Chaetomium thermophilum CTHT_0058060 ADP-ribosylation factor

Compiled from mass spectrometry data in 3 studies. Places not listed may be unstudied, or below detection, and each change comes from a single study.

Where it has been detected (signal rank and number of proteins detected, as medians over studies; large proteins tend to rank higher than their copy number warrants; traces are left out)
  cultured cells | no. 170 of 5000 (1 study)
  mycelium | no. 430 of 3700 (1 study)

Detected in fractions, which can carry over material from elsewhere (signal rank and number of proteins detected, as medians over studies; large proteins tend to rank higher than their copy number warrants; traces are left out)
  cultured cells, high-molecular-weight SEC fractions | no. 260 of 3000 (1 study)